ZMO1222 (3-oxoacyl-[acyl-carrier-protein] reductase), Zymomonas mobilis

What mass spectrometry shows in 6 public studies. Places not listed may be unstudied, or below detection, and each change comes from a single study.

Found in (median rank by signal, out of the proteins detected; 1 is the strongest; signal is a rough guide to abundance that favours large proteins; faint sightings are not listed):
- cultured cells — no. 190 of 1500 (6 studies, 150 to 260)

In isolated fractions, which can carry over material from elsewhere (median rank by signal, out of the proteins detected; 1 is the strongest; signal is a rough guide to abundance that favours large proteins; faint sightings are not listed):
- cultured cells, culture medium — no. 280 of 1200 (1 study)

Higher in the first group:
- cellobiose-adapted growth vs glucose growth, in cell pellets of Zymomonas mobilis ZM4 expressing Caulobacter crescentus glycosyl hydrolase GH3: 1.7× (n=3)
- 0.15 M isobutanol vs untreated minimal medium, in Zymomonas mobilis ZM4 cultures grown anaerobically: 2.1× (n=4)